LOC100283093 – GroES-like zinc-binding alcohol dehydrogenase family protein in Zea mays

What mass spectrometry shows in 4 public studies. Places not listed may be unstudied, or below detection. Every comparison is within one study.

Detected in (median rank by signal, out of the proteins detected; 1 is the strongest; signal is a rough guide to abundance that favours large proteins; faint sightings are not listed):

leaf — rank 760 of 1700 (1 study)
root — rank 1900 of 3700 (2 studies, 1400 to 2500)

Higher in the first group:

RuBisCO-depleted leaf extracts of maize inbred B73 | drought (10 days) vs well-watered, in inbred B73 | 1.6× (n=3)